Title: Primase C-terminal 2 domain-containing protein (Tc00.1047053508045.100) in Trypanosoma cruzi

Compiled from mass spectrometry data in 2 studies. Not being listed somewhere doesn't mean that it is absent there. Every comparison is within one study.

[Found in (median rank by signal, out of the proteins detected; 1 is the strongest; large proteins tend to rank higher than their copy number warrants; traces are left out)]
• amastigotes	#640 of 4700 (1 study)
• epimastigotes	#1100 of 7500 (1 study)
• cultured cells	#1200 of 3200 (1 study)
• trypomastigotes	#1900 of 3400 (1 study)

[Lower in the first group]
• metacyclic trypomastigotes vs epimastigotes — Trypanosoma cruzi Sylvio X10 metacyclic trypomastigotes purified from culture vs Trypanosoma cruzi Sylvio X10 epimastigotes from axenic culture — 8.7× (n=4)
• amastigotes vs epimastigotes — Trypanosoma cruzi Sylvio X10 amastigotes purified from infected H9-C2 cardiomyocyte cultures vs Trypanosoma cruzi Sylvio X10 epimastigotes from axenic culture — 14× (n=4)
• cell-derived trypomastigotes vs epimastigotes — Trypanosoma cruzi Sylvio X10 cell culture-derived trypomastigotes from infected H9-C2 cardiomyocyte cultures vs Trypanosoma cruzi Sylvio X10 epimastigotes from axenic culture — 5.9× (n=4)